H2KZL1 Galectin in Caenorhabditis elegans

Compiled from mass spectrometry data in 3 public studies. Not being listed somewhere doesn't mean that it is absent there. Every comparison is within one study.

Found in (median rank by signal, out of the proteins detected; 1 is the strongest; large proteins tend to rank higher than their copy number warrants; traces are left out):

whole animal	rank 2000 of 4300 (1 study)
whole organism	rank 2900 of 5300 (1 study)

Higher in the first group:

insoluble protein aggregates from Caenorhabditis elegans | day 6 vs day 0, wild type | 1.6-fold (n=3)